Gallus gallus SF2, Complement component 1 Q subcomponent-binding protein, mitochondrial

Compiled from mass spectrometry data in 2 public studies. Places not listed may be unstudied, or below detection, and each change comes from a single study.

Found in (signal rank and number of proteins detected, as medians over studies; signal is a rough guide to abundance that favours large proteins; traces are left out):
- chondrogenic micromass culture; no. 240 of 5900 (1 study)
- embryonic fibroblasts; no. 700 of 2300 (1 study)

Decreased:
- day 6 vs day 1 of chondrogenic culture — chondrogenic micromass cultures from chicken embryonic limb bud chondroprogenitor cells — 1.6-fold (n=3)